## C4B63_2g757 – U2A'/phosphoprotein 32 family A C-terminal domain-containing protein, Trypanosoma cruzi

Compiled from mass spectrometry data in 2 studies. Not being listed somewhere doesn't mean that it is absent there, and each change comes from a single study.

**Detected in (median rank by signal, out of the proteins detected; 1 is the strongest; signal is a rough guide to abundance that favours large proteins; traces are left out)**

  trypomastigotes: #1100 of 2300 (1 study)
  cultured cells (Trypanosoma cruzi with Rattus norvegicus): #1500 of 3100 (1 study)
  cultured cells: #1900 of 3200 (1 study)

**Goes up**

  metacyclic trypomastigotes vs epimastigotes, in Trypanosoma cruzi Sylvio X10 metacyclic trypomastigotes purified from culture vs Trypanosoma cruzi Sylvio X10 epimastigotes from axenic culture: 1.3x (n=4)